ALDH1A3 – Aldehyde dehydrogenase 1 family member A3 in Sus scrofa

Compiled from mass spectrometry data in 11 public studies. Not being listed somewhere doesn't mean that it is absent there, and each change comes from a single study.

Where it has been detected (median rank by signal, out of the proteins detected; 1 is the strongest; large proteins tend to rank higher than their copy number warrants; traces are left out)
stomach pylorus: rank 420 of 3000 (1 study)
breast: rank 360 of 2200 (1 study)
endometrium: rank 830 of 5100 (1 study)
duodenum: rank 900 of 3500 (1 study)
cecum: rank 1000 of 3500 (1 study)
jejunum: rank 1000 of 3500 (1 study)
jejunum: rank 630 of 1300 (1 study)
jejunum (Sus scrofa domesticus with Porcine epidemic diarrhea virus): rank 690 of 1300 (1 study)
distal colon: rank 1100 of 3200 (1 study)
lung: rank 1700 of 6100 (1 study)
skeletal muscle: rank 1300 of 3000 (1 study)
proximal colon: rank 1600 of 3500 (1 study)
lung: rank 2100 of 4600 (1 study)
stomach fundus: rank 1600 of 2400 (1 study)
airway leukocytes: rank 1700 of 2400 (1 study)
ileum: rank 2000 of 3300 (1 study)
lung lower lobe: rank 2100 of 3200 (1 study)
anterior pituitary cells: rank 3600 of 6400 (1 study)

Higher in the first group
6 months vs 0 months old, large-body Lijiang pigs — longissimus dorsi muscle of large-body Lijiang pigs — 3.3× (n=3)
6 months vs 0 months old, small-body Lijiang pigs — longissimus dorsi muscle of small-body Lijiang pigs — 2.4× (n=3)